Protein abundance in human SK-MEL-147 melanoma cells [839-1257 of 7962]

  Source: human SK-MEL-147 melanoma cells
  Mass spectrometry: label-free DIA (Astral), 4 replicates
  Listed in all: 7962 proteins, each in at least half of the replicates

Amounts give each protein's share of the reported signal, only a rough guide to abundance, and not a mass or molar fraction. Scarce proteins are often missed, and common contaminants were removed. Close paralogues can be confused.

  LRRC47 Leucine-rich repeat-containing protein 47: 0.02%
  LSM6 U6 snRNA-associated Sm-like protein LSm6: 0.02%
  ETFA Electron transfer flavoprotein subunit alpha, mitochondrial: 0.02%
  PSPC1 Paraspeckle component 1: 0.02%
  CCAR2 Cell cycle and apoptosis regulator protein 2: 0.02%
  ANXA3 Annexin A3: 0.02%
  FXR1 RNA-binding protein FXR1: 0.02%
  AKAP12 A-kinase anchor protein 12: 0.02%
  TMSB10 Thymosin beta-10: 0.02%, detected in 3 of 4
  EMD Emerin: 0.02%
  CNN2 Calponin-2: 0.02%
  TIMM50 Mitochondrial import inner membrane translocase subunit TIM50: 0.02%
  TSPO Translocator protein: 0.02%
  DDX47 Probable ATP-dependent RNA helicase DDX47: 0.02%
  PRPS1 Ribose-phosphate pyrophosphokinase 1: 0.02%
  BTF3L4 Transcription factor BTF3 homolog 4: 0.02%
  SKP1 S-phase kinase-associated protein 1: 0.02%
  SDHA Succinate dehydrogenase [ubiquinone] flavoprotein subunit, mitochondrial: 0.02%
  PSMB4 Proteasome subunit beta type-4: 0.02%
  PNN Pinin: 0.02%
  PPP1R18 Phostensin: 0.02%
  SF3A1 Splicing factor 3A subunit 1: 0.02%
  EIF4E Eukaryotic translation initiation factor 4E: 0.02%
  VASP Vasodilator-stimulated phosphoprotein: 0.02%
  SBDS Ribosome maturation protein SBDS: 0.02%
  MKI67 Proliferation marker protein Ki-67: 0.02%
  NIBAN2 Protein Niban 2: 0.02%
  FKBP10 Peptidyl-prolyl cis-trans isomerase FKBP10: 0.02%
  S100A16 Protein S100-A16: 0.02%
  PRPF3 U4/U6 small nuclear ribonucleoprotein Prp3: 0.019%
  ADK Adenosine kinase: 0.019%
  CTNNA1 Catenin alpha-1: 0.019%
  METAP1 Methionine aminopeptidase 1: 0.019%
  ARFGAP1 ADP-ribosylation factor GTPase-activating protein 1: 0.019%
  FTL Ferritin light chain: 0.019%
  SEPTIN9 Septin-9: 0.019%
  AP1M1 AP-1 complex subunit mu-1: 0.019%
  ACAT2 Acetyl-CoA acetyltransferase, cytosolic: 0.019%
  TARDBP TAR DNA-binding protein 43: 0.019%
  SRSF10 Serine/arginine-rich splicing factor 10: 0.019%
  CHMP2A Charged multivesicular body protein 2a: 0.019%
  NOP58 Nucleolar protein 58: 0.019%
  CELF1 CUGBP Elav-like family member 1: 0.019%
  WWC3 Protein WWC3: 0.019%
  BCL2L2/PABPN1 Bcl-2-like protein 2: 0.019%
  PPID Peptidyl-prolyl cis-trans isomerase D: 0.019%
  UBXN1 UBX domain-containing protein 1: 0.019%
  BLVRB Flavin reductase (NADPH): 0.019%
  AIMP2 Aminoacyl tRNA synthase complex-interacting multifunctional protein 2: 0.019%
  SLC16A1 Monocarboxylate transporter 1: 0.019%
  CAVIN1 Caveolae-associated protein 1: 0.019%
  CHMP4B Charged multivesicular body protein 4b: 0.019%
  GNPDA1 Glucosamine-6-phosphate deaminase 1: 0.019%
  RPL7L1 Ribosomal protein uL30-like: 0.019%
  IPO4 Importin-4: 0.019%
  ZNF207 BUB3-interacting and GLEBS motif-containing protein ZNF207: 0.019%
  RAB21 Ras-related protein Rab-21: 0.019%
  LARS1 Leucine--tRNA ligase, cytoplasmic: 0.019%
  CPNE3 Copine-3: 0.019%
  ARHGEF2 Rho guanine nucleotide exchange factor 2: 0.019%
  ETFB Electron transfer flavoprotein subunit beta: 0.018%
  DNMT1 DNA (cytosine-5)-methyltransferase 1: 0.018%
  GBE1 1,4-alpha-glucan-branching enzyme: 0.018%
  AP2A1 AP-2 complex subunit alpha-1: 0.018%
  MCM3 DNA replication licensing factor MCM3: 0.018%
  RDX Radixin: 0.018%
  HYPK Huntingtin-interacting protein K: 0.018%
  SMC3 Structural maintenance of chromosomes protein 3: 0.018%
  GOT1 Aspartate aminotransferase, cytoplasmic: 0.018%
  EHD4 EH domain-containing protein 4: 0.018%
  GTF2F2 General transcription factor IIF subunit 2: 0.018%
  DKC1 H/ACA ribonucleoprotein complex subunit DKC1: 0.018%
  SF3A2 Splicing factor 3A subunit 2: 0.018%
  NSA2 Ribosome biogenesis protein NSA2 homolog: 0.018%
  EBNA1BP2 Probable rRNA-processing protein EBP2: 0.018%
  HDAC2 Histone deacetylase 2: 0.018%
  PDCD11 Protein RRP5 homolog: 0.018%
  CAPZA2 F-actin-capping protein subunit alpha-2: 0.018%
  CCDC86 Coiled-coil domain-containing protein 86: 0.018%
  TMEM33 Transmembrane protein 33: 0.018%
  AIMP1 Aminoacyl tRNA synthase complex-interacting multifunctional protein 1: 0.018%
  TFRC Transferrin receptor protein 1: 0.018%
  ITPA Inosine triphosphate pyrophosphatase: 0.018%
  EIF3K Eukaryotic translation initiation factor 3 subunit K: 0.018%
  ATL3 Atlastin-3: 0.018%
  NSFL1C NSFL1 cofactor p47: 0.018%
  MVP Major vault protein: 0.018%
  COPS3 COP9 signalosome complex subunit 3: 0.018%
  MAGED2 Melanoma-associated antigen D2: 0.018%
  TUBB2A/TUBB2B Tubulin beta-2A chain: 0.018%
  PTPN1 Tyrosine-protein phosphatase non-receptor type 1: 0.018%
  CTSB Cathepsin B: 0.018%
  SPTAN1 Spectrin alpha chain, non-erythrocytic 1: 0.018%
  SFSWAP Splicing factor, suppressor of white-apricot homolog: 0.018%
  DCTN2 Dynactin subunit 2: 0.018%
  SFXN1 Sideroflexin-1: 0.018%
  TAGLN Transgelin: 0.018%
  SCAMP3 Secretory carrier-associated membrane protein 3: 0.018%
  DPM1 Dolichol-phosphate mannosyltransferase subunit 1: 0.018%
  RRS1 Ribosome biogenesis regulatory protein homolog: 0.018%
  MTREX Exosome RNA helicase MTR4: 0.018%
  FTSJ3 pre-rRNA 2'-O-ribose RNA methyltransferase FTSJ3: 0.018%
  ADSL Adenylosuccinate lyase: 0.018%
  TMEM43 Transmembrane protein 43: 0.018%
  H2BC13/H2BC5/H2BC14/… Histone H2B type 1-L: 0.018%
  RAB2A Ras-related protein Rab-2A: 0.018%
  SLC3A2 Amino acid transporter heavy chain SLC3A2: 0.018%
  RPA1 Replication protein A 70 kDa DNA-binding subunit: 0.018%
  WBP11 WW domain-binding protein 11: 0.018%
  EIF4A2 Eukaryotic initiation factor 4A-II: 0.017%
  PFAS Phosphoribosylformylglycinamidine synthase: 0.017%
  NOP2 28S rRNA (cytosine(4447)-C(5))-methyltransferase: 0.017%
  CNBP CCHC-type zinc finger nucleic acid binding protein: 0.017%
  BOP1 Ribosome biogenesis protein BOP1: 0.017%
  METAP2 Methionine aminopeptidase 2: 0.017%
  UQCRFS1/UQCRFS1P1 Cytochrome b-c1 complex subunit Rieske, mitochondrial: 0.017%
  TWF1 Twinfilin-1: 0.017%
  MYO1B Unconventional myosin-Ib: 0.017%
  PDCD5 Programmed cell death protein 5: 0.017%
  SNRNP40 U5 small nuclear ribonucleoprotein 40 kDa protein: 0.017%
  XRN2 5'-3' exoribonuclease 2: 0.017%
  DDX27 Probable ATP-dependent RNA helicase DDX27: 0.017%
  LSM4 U6 snRNA-associated Sm-like protein LSm4: 0.017%
  PEA15 Astrocytic phosphoprotein PEA-15: 0.017%
  WDR12 Ribosome biogenesis protein WDR12: 0.017%
  SURF4 Surfeit locus protein 4: 0.017%
  HLA-A HLA class I histocompatibility antigen, A alpha chain: 0.017%
  UFM1 Ubiquitin-fold modifier 1: 0.017%
  ECH1 Delta(3,5)-Delta(2,4)-dienoyl-CoA isomerase, mitochondrial: 0.017%
  AP1G1 AP-1 complex subunit gamma-1: 0.017%
  DDX6 Probable ATP-dependent RNA helicase DDX6: 0.017%
  GNB2 Guanine nucleotide-binding protein G(I)/G(S)/G(T) subunit beta-2: 0.017%
  CYC1 Cytochrome c1, heme protein, mitochondrial: 0.017%
  STEAP3 Metalloreductase STEAP3: 0.017%
  HPRT1 Hypoxanthine-guanine phosphoribosyltransferase: 0.017%
  MYG1 MYG1 exonuclease: 0.017%
  SNX12 Sorting nexin-12: 0.017%
  CARS1 Cysteine--tRNA ligase, cytoplasmic: 0.017%
  ACTL6A Actin-like protein 6A: 0.017%
  HNRNPUL1 Heterogeneous nuclear ribonucleoprotein U-like protein 1: 0.017%
  ANXA11 Annexin A11: 0.017%
  ANXA7 Annexin A7: 0.017%
  TERF2IP Telomeric repeat-binding factor 2-interacting protein 1: 0.017%
  SRM Spermidine synthase: 0.017%
  AK2 Adenylate kinase 2, mitochondrial: 0.017%
  REXO2 Oligoribonuclease, mitochondrial: 0.017%
  EEF1E1 Eukaryotic translation elongation factor 1 epsilon-1: 0.017%
  MYH14 Myosin-14: 0.016%, detected in 3 of 4
  SLC7A5 Large neutral amino acids transporter small subunit 1: 0.016%
  SARS1 Serine--tRNA ligase, cytoplasmic: 0.016%
  MCM5 DNA replication licensing factor MCM5: 0.016%
  KLC1 Kinesin light chain 1: 0.016%
  GFUS GDP-L-fucose synthase: 0.016%
  ERP29 Endoplasmic reticulum resident protein 29: 0.016%
  CCDC12 Coiled-coil domain-containing protein 12: 0.016%
  ASNS Asparagine synthetase [glutamine-hydrolyzing]: 0.016%
  DHCR7 7-dehydrocholesterol reductase: 0.016%
  SPCS2 Signal peptidase complex subunit 2: 0.016%
  ATP6V1B2 V-type proton ATPase subunit B, brain isoform: 0.016%
  ARGLU1 Arginine and glutamate-rich protein 1: 0.016%
  MTHFD2 Bifunctional methylenetetrahydrofolate dehydrogenase/cyclohydrolase, mitochondrial: 0.016%
  SRSF9 Serine/arginine-rich splicing factor 9: 0.016%
  PSAP Prosaposin: 0.016%
  SRRM2 Serine/arginine repetitive matrix protein 2: 0.016%
  CHD4 Chromodomain-helicase-DNA-binding protein 4: 0.016%
  SPARC SPARC: 0.016%
  LAP3 Cytosol aminopeptidase: 0.016%
  PPIF Peptidyl-prolyl cis-trans isomerase F, mitochondrial: 0.016%
  RTRAF RNA transcription, translation and transport factor protein: 0.016%
  MRTO4 mRNA turnover protein 4 homolog: 0.016%
  HSD17B4 Peroxisomal multifunctional enzyme type 2: 0.016%
  CSRP2 Cysteine and glycine-rich protein 2: 0.016%
  CUL3 Cullin-3: 0.016%
  RBM25 RNA-binding protein 25: 0.016%
  NAA50 N-alpha-acetyltransferase 50: 0.016%
  RAB8A Ras-related protein Rab-8A: 0.016%
  ADSS2 Adenylosuccinate synthetase isozyme 2: 0.016%
  UBE2I SUMO-conjugating enzyme UBC9: 0.016%
  SERF2 Small EDRK-rich factor 2: 0.016%
  CZIB CXXC motif containing zinc binding protein: 0.016%
  LMAN1 Protein ERGIC-53: 0.016%
  ABCF1 ATP-binding cassette sub-family F member 1: 0.016%
  GLOD4 Glyoxalase domain-containing protein 4: 0.016%
  TPPP Tubulin polymerization-promoting protein: 0.016%
  TLN2 Talin-2: 0.016%
  FAF1 FAS-associated factor 1: 0.016%
  NOC2L Nucleolar complex protein 2 homolog: 0.016%
  PSMD12 26S proteasome non-ATPase regulatory subunit 12: 0.016%
  APEH Acylamino-acid-releasing enzyme: 0.016%
  GSTO1 Glutathione S-transferase omega-1: 0.016%
  FHL2 Four and a half LIM domains protein 2: 0.016%
  UGP2 UTP--glucose-1-phosphate uridylyltransferase: 0.016%
  UBA2 SUMO-activating enzyme subunit 2: 0.016%
  LMAN2 Vesicular integral-membrane protein VIP36: 0.016%
  RAB35 Ras-related protein Rab-35: 0.016%
  ATP1B3 Sodium/potassium-transporting ATPase subunit beta-3: 0.016%
  TOMM20 Mitochondrial import receptor subunit TOM20 homolog: 0.016%
  MANF Mesencephalic astrocyte-derived neurotrophic factor: 0.016%
  MAD2L1 Mitotic spindle assembly checkpoint protein MAD2A: 0.016%
  LTA4H Leukotriene A-4 hydrolase: 0.016%
  SEC24C Protein transport protein Sec24C: 0.015%
  GORASP2 Golgi reassembly-stacking protein 2: 0.015%
  PAFAH1B1 Platelet-activating factor acetylhydrolase IB subunit beta: 0.015%
  CAD Multifunctional protein CAD: 0.015%
  SAAL1 Protein SAAL1: 0.015%
  RIC8A Chaperone Ric-8A: 0.015%
  EXOSC10 Exosome complex component 10: 0.015%
  CSNK2A2 Casein kinase II subunit alpha': 0.015%
  KPNA4 Importin subunit alpha-3: 0.015%
  IST1 IST1 homolog: 0.015%
  RNF114 E3 ubiquitin-protein ligase RNF114: 0.015%
  SEC62 Translocation protein SEC62: 0.015%
  GNAI3 Guanine nucleotide-binding protein G(i) subunit alpha-3: 0.015%
  PPP1CC Serine/threonine-protein phosphatase PP1-gamma catalytic subunit: 0.015%
  SF3B4 Splicing factor 3B subunit 4: 0.015%
  GAR1 H/ACA ribonucleoprotein complex subunit 1: 0.015%
  DDX46 Probable ATP-dependent RNA helicase DDX46: 0.015%
  PPP2R2A Serine/threonine-protein phosphatase 2A 55 kDa regulatory subunit B alpha isoform: 0.015%
  CHMP5 Charged multivesicular body protein 5: 0.015%
  CBR1 Carbonyl reductase [NADPH] 1: 0.015%
  RPA2 Replication protein A 32 kDa subunit: 0.015%
  ACP1 Low molecular weight phosphotyrosine protein phosphatase: 0.015%
  CBX5 Chromobox protein homolog 5: 0.015%
  COPS4 COP9 signalosome complex subunit 4: 0.015%
  HK2 Hexokinase-2: 0.015%
  TPR Nucleoprotein TPR: 0.015%
  SLC25A24 Mitochondrial adenyl nucleotide antiporter SLC25A24: 0.015%
  LETM1 Mitochondrial proton/calcium exchanger protein: 0.015%
  SMARCA5 SWI/SNF-related matrix-associated actin-dependent regulator of chromatin subfamily A member 5: 0.015%
  HSD17B12 Very-long-chain 3-oxoacyl-CoA reductase: 0.015%
  TRIR Telomerase RNA component interacting RNase: 0.015%
  NEXN Nexilin: 0.015%
  MRPL11 Large ribosomal subunit protein uL11m: 0.015%
  CBFB Core-binding factor subunit beta: 0.015%
  SEC23B Protein transport protein Sec23B: 0.015%
  EHD2 EH domain-containing protein 2: 0.015%
  GNB1 Guanine nucleotide-binding protein G(I)/G(S)/G(T) subunit beta-1: 0.015%
  YKT6 Synaptobrevin homolog YKT6: 0.015%
  SFXN3 Sideroflexin-3: 0.015%
  UCHL3 Ubiquitin carboxyl-terminal hydrolase isozyme L3: 0.015%
  TBRG4 FAST kinase domain-containing protein 4: 0.015%
  SUGT1 Protein SGT1 homolog: 0.015%
  LLPH Protein LLP homolog: 0.015%
  NAA15 N-alpha-acetyltransferase 15, NatA auxiliary subunit: 0.015%
  UBE2V2 Ubiquitin-conjugating enzyme E2 variant 2: 0.015%
  MON2 Protein MON2 homolog: 0.015%
  MAPK1 Mitogen-activated protein kinase 1: 0.015%
  KTN1 Kinectin: 0.015%
  SNRPC U1 small nuclear ribonucleoprotein C: 0.015%
  UGDH UDP-glucose 6-dehydrogenase: 0.015%
  YBX3 Y-box-binding protein 3: 0.015%
  METTL1 tRNA (guanine-N(7)-)-methyltransferase: 0.015%
  UCK2 Uridine-cytidine kinase 2: 0.015%
  UQCRB Cytochrome b-c1 complex subunit 7: 0.015%
  AP2S1 AP-2 complex subunit sigma: 0.015%
  SAFB Scaffold attachment factor B1: 0.015%
  SMC2 Structural maintenance of chromosomes protein 2: 0.015%
  COPS2 COP9 signalosome complex subunit 2: 0.015%
  TXNL1 Thioredoxin-like protein 1: 0.014%
  RIPK1 Receptor-interacting serine/threonine-protein kinase 1: 0.014%
  NUP107 Nuclear pore complex protein Nup107: 0.014%
  ARF6 ADP-ribosylation factor 6: 0.014%
  PDHB Pyruvate dehydrogenase E1 component subunit beta, mitochondrial: 0.014%
  PBK Lymphokine-activated killer T-cell-originated protein kinase: 0.014%
  RECQL ATP-dependent DNA helicase Q1: 0.014%
  CASP3 Caspase-3: 0.014%
  CDC73 Parafibromin: 0.014%
  SRRT Serrate RNA effector molecule homolog: 0.014%
  RNPEP Aminopeptidase B: 0.014%
  ITGA3 Integrin alpha-3: 0.014%
  TUBB4A/TUBB/TUBB4B/… Tubulin beta-4A chain: 0.014%
  PPA2 Inorganic pyrophosphatase 2, mitochondrial: 0.014%
  LYPLA1 Acyl-protein thioesterase 1: 0.014%
  RANBP6 Ran-binding protein 6: 0.014%
  PMPCB Mitochondrial-processing peptidase subunit beta: 0.014%
  PGM2 Phosphopentomutase: 0.014%
  TRMT10C tRNA methyltransferase 10 homolog C: 0.014%
  NAPA Alpha-soluble NSF attachment protein: 0.014%
  PDCD10 Programmed cell death protein 10: 0.014%
  CIAPIN1 Anamorsin: 0.014%
  PRPF4 U4/U6 small nuclear ribonucleoprotein Prp4: 0.014%
  CFL2 Cofilin-2: 0.014%
  ATP5ME ATP synthase F(0) complex subunit e, mitochondrial: 0.014%
  C9orf78 Splicing factor C9orf78: 0.014%
  SLC7A1 High affinity cationic amino acid transporter 1: 0.014%
  NMT1 Glycylpeptide N-tetradecanoyltransferase 1: 0.014%
  RPS26 Small ribosomal subunit protein eS26: 0.014%
  PAWR PRKC apoptosis WT1 regulator protein: 0.014%
  EIF2B1 Translation initiation factor eIF2B subunit alpha: 0.014%
  GPS1 COP9 signalosome complex subunit 1: 0.014%
  SSR1 Translocon-associated protein subunit alpha: 0.014%
  SH3GL1 Endophilin-A2: 0.014%
  RBMXL1 RNA binding motif protein, X-linked-like-1: 0.014%
  KRT18 Keratin, type I cytoskeletal 18: 0.014%
  MRPS22 Small ribosomal subunit protein mS22: 0.014%
  PTPN11 Tyrosine-protein phosphatase non-receptor type 11: 0.014%
  WASHC4 WASH complex subunit 4: 0.014%
  COG2 Conserved oligomeric Golgi complex subunit 2: 0.014%
  RDH11 Retinol dehydrogenase 11: 0.014%
  EXOSC4 Exosome complex component RRP41: 0.014%
  MYO1C Unconventional myosin-Ic: 0.014%
  BAX Apoptosis regulator BAX: 0.014%
  SYNJ2BP Synaptojanin-2-binding protein: 0.014%
  DCTN1 Dynactin subunit 1: 0.014%
  P3H1 Prolyl 3-hydroxylase 1: 0.014%
  SRRM1 Serine/arginine repetitive matrix protein 1: 0.014%
  GNL3 Guanine nucleotide-binding protein-like 3: 0.014%
  SUCLG2 Succinate--CoA ligase [GDP-forming] subunit beta, mitochondrial: 0.014%
  CARHSP1 Calcium-regulated heat-stable protein 1: 0.014%
  VAMP3/VAMP2 Vesicle-associated membrane protein 3: 0.014%
  SLC25A4 ADP/ATP translocase 1: 0.014%
  PDHA1 Pyruvate dehydrogenase E1 component subunit alpha, somatic form, mitochondrial: 0.014%
  ABCF2 ATP-binding cassette sub-family F member 2: 0.014%
  CKAP5 Cytoskeleton-associated protein 5: 0.014%
  TXNDC17 Thioredoxin domain-containing protein 17: 0.014%
  BCLAF1 Bcl-2-associated transcription factor 1: 0.014%
  SPTBN1 Spectrin beta chain, non-erythrocytic 1: 0.014%
  UMPS Uridine 5'-monophosphate synthase: 0.014%
  PNO1 RNA-binding protein PNO1: 0.014%
  GDI1 Rab GDP dissociation inhibitor alpha: 0.014%
  NUCB1 Nucleobindin-1: 0.014%
  EFHD2 EF-hand domain-containing protein D2: 0.014%
  DYNC1LI1 Cytoplasmic dynein 1 light intermediate chain 1: 0.014%
  PRPF6 Pre-mRNA-processing factor 6: 0.014%
  RRM2 Ribonucleoside-diphosphate reductase subunit M2: 0.014%
  TRIM25 E3 ubiquitin/ISG15 ligase TRIM25: 0.014%
  OXSR1 Serine/threonine-protein kinase OSR1: 0.014%
  MAP2K2 Dual specificity mitogen-activated protein kinase kinase 2: 0.014%
  AK1 Adenylate kinase isoenzyme 1: 0.013%
  BIN1 Myc box-dependent-interacting protein 1: 0.013%
  DNAJC7 DnaJ homolog subfamily C member 7: 0.013%
  UBA3 NEDD8-activating enzyme E1 catalytic subunit: 0.013%
  C11orf98 Uncharacterized protein C11orf98: 0.013%
  ENOPH1 Enolase-phosphatase E1: 0.013%
  EDC4 Enhancer of mRNA-decapping protein 4: 0.013%
  TCERG1 Transcription elongation regulator 1: 0.013%
  NEMF Ribosome quality control complex subunit NEMF: 0.013%
  ZRANB2 Zinc finger Ran-binding domain-containing protein 2: 0.013%
  DNAJB11 DnaJ homolog subfamily B member 11: 0.013%
  EXOSC7 Exosome complex component RRP42: 0.013%
  ARL8B/ARL8A ADP-ribosylation factor-like protein 8B: 0.013%
  DOCK10 Dedicator of cytokinesis protein 10: 0.013%
  FAHD1 Oxaloacetate tautomerase FAHD1, mitochondrial: 0.013%
  PGM1 Phosphoglucomutase-1: 0.013%
  LYAR Cell growth-regulating nucleolar protein: 0.013%
  ADRM1 Proteasomal ubiquitin receptor ADRM1: 0.013%
  STAT1 Signal transducer and activator of transcription 1-alpha/beta: 0.013%
  STRBP Spermatid perinuclear RNA-binding protein: 0.013%
  ACO2 Aconitate hydratase, mitochondrial: 0.013%
  ENO3 Beta-enolase: 0.013%
  TCEA1 Transcription elongation factor A protein 1: 0.013%
  NAA10 N-alpha-acetyltransferase 10: 0.013%
  PABPC4 Polyadenylate-binding protein 4: 0.013%
  CAPN1 Calpain-1 catalytic subunit: 0.013%
  STOML2 Stomatin-like protein 2, mitochondrial: 0.013%
  SAR1B Small COPII coat GTPase SAR1B: 0.013%
  CLINT1 Clathrin interactor 1: 0.013%
  SEC63 Translocation protein SEC63 homolog: 0.013%
  ALDH7A1 Alpha-aminoadipic semialdehyde dehydrogenase: 0.013%
  NAT10 RNA cytidine acetyltransferase: 0.013%
  RNMT mRNA cap guanine-N(7) methyltransferase: 0.013%
  GLS Glutaminase kidney isoform, mitochondrial: 0.013%
  SCD Stearoyl-CoA desaturase: 0.013%
  DHX35 Probable ATP-dependent RNA helicase DHX35: 0.013%
  ACTN2 Alpha-actinin-2: 0.013%, detected in 3 of 4
  SF1 Splicing factor 1: 0.013%
  U2SURP U2 snRNP-associated SURP motif-containing protein: 0.013%
  NCBP1 Nuclear cap-binding protein subunit 1: 0.013%
  NAMPT Nicotinamide phosphoribosyltransferase: 0.013%
  SQSTM1 Sequestosome-1: 0.013%
  VPS4A Vacuolar protein sorting-associated protein 4A: 0.013%
  WDR43 WD repeat-containing protein 43: 0.013%
  DLAT Dihydrolipoyllysine-residue acetyltransferase component of pyruvate dehydrogenase complex, mitochondrial: 0.013%
  SLC25A11 Mitochondrial 2-oxoglutarate/malate carrier protein: 0.013%
  IDH3A Isocitrate dehydrogenase [NAD] subunit alpha, mitochondrial: 0.013%
  SDHB Succinate dehydrogenase [ubiquinone] iron-sulfur subunit, mitochondrial: 0.013%
  COX5A Cytochrome c oxidase subunit 5A, mitochondrial: 0.013%
  VTA1 Vacuolar protein sorting-associated protein VTA1 homolog: 0.013%
  PAK1IP1 p21-activated protein kinase-interacting protein 1: 0.013%
  MARCKSL1 MARCKS-related protein: 0.013%
  DIAPH1 Protein diaphanous homolog 1: 0.013%
  ESYT1 Extended synaptotagmin-1: 0.013%
  DHX30 ATP-dependent RNA helicase DHX30: 0.013%
  NGDN Neuroguidin: 0.013%
  HMGN4 High mobility group nucleosome-binding domain-containing protein 4: 0.013%
  PRPF40A Pre-mRNA-processing factor 40 homolog A: 0.013%
  ACADM Medium-chain specific acyl-CoA dehydrogenase, mitochondrial: 0.013%
  ACTR1A Alpha-centractin: 0.013%
  EIF1/EIF1B Eukaryotic translation initiation factor 1: 0.013%
  HSPBP1 Hsp70-binding protein 1: 0.013%
  PPP6C Serine/threonine-protein phosphatase 6 catalytic subunit: 0.013%
  HEATR1 HEAT repeat-containing protein 1: 0.013%
  BCCIP BRCA2 and CDKN1A-interacting protein: 0.013%
  DAD1 Dolichyl-diphosphooligosaccharide--protein glycosyltransferase subunit DAD1: 0.013%
  SRP54 Signal recognition particle subunit SRP54: 0.013%
  DYNC1LI2 Cytoplasmic dynein 1 light intermediate chain 2: 0.013%
  DNAJC9 DnaJ homolog subfamily C member 9: 0.013%
  RAD23A UV excision repair protein RAD23 homolog A: 0.013%
  ARF5 ADP-ribosylation factor 5: 0.013%
  IRGQ Immunity-related GTPase family Q protein: 0.013%
  MRPS28 Small ribosomal subunit protein bS1m: 0.013%
  LRRFIP1 Leucine-rich repeat flightless-interacting protein 1: 0.013%
  SNRPE Small nuclear ribonucleoprotein E: 0.013%
  POLR2E DNA-directed RNA polymerases I, II, and III subunit RPABC1: 0.013%
  LSM14A Protein LSM14 homolog A: 0.013%
  GET3 ATPase GET3: 0.013%
  PAK2 Serine/threonine-protein kinase PAK 2: 0.013%
  ROMO1 Reactive oxygen species modulator 1: 0.013%
  GSS Glutathione synthetase: 0.012%
  MYL3/MYL1 Myosin light chain 3: 0.012%
  SH3BGRL Adapter SH3BGRL: 0.012%
  LBR Delta(14)-sterol reductase LBR: 0.012%
  ZYX Zyxin: 0.012%
  EXOSC6 Exosome complex component MTR3: 0.012%
  SRP72 Signal recognition particle subunit SRP72: 0.012%
  PEPD Xaa-Pro dipeptidase: 0.012%
  PSMD5 26S proteasome non-ATPase regulatory subunit 5: 0.012%
  RFC3 Replication factor C subunit 3: 0.012%
  AIP AH receptor-interacting protein: 0.012%